## SCO4401, Lipoprotein, Streptomyces coelicolor

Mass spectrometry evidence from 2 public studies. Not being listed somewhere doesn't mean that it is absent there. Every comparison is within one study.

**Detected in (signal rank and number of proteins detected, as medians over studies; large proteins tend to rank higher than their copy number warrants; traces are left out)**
* cultured cells	rank 1200 of 2100 (1 study)

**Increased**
* 41 h vs 29 h after inoculation (after vs before phosphate depletion) — mycelium of Streptomyces coelicolor M145 from batch fermentations — 4.5-fold (n=3)
* 65 h vs 33 h after inoculation (after vs before phosphate depletion) — mycelium of Streptomyces coelicolor M1152 from batch fermentations — 4.6-fold (n=3)

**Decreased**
* strain 9H1B vs wild type — Streptomyces coelicolor colonies grown on SFM agar — 1.5-fold (n=3)